## ABC transporter G family member 2 (PF3D7_1426500) in Plasmodium falciparum [Q8ILJ9]

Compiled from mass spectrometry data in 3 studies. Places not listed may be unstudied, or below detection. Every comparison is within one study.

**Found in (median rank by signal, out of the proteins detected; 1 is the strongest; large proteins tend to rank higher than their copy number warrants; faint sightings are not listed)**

• stage V gametocytes	#130 of 2300 (1 study)
• cultured cells	#740 of 4100 (1 study)
• gametocytes	#1300 of 4300 (1 study)

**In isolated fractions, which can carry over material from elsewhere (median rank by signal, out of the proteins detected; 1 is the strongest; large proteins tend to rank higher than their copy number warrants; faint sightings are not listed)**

• gametocytes, 25-35% sucrose fraction	#5 of 1600 (1 study)
• gametocytes, 35-45% sucrose fraction	#41 of 1700 (1 study)
• gametocytes, 45-60% sucrose fraction	#42 of 1700 (1 study)

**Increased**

• DPL deletion vs wild type, day 6 [Plasmodium falciparum IGP2 gametocytes in cultured human red blood cells]: 1.8× (n=4)

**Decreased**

• GID1 knockout vs wild type [Plasmodium falciparum parasites in cultured human red blood cells, whole cell lysate]: 1.5× (n=5)
• GID2 knockout vs wild type [Plasmodium falciparum parasites in cultured human red blood cells, whole cell lysate]: 2.2× (n=5)
• GD1 knockout vs wild type, day 3 [Plasmodium falciparum gametocytes in cultured human red blood cells]: 5.4× (n=5)
• GD1 knockout vs wild type, day 5 [Plasmodium falciparum gametocytes in cultured human red blood cells]: 9.1× (n=5)